## Dmel\CG4957 Transcriptional regulatory protein, Drosophila melanogaster

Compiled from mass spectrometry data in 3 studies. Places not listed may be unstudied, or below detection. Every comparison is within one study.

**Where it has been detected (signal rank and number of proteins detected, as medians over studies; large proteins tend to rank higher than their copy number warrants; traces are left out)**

* larva: rank 2800 of 5000 (1 study)
* prepupa: rank 4400 of 6900 (1 study)

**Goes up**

* fat body of third instar Drosophila melanogaster larvae | POLγ exonuclease-deficient mtDNA mutator vs tamas wild-type control | 4.1x (n=4)

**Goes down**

* dissected guts of adult male Drosophila melanogaster | P. entomophila infection (16 h) vs uninfected | 2x (n=5)
* dissected guts of adult female Drosophila melanogaster | P. entomophila infection (16 h) vs uninfected | 2.8x (n=5)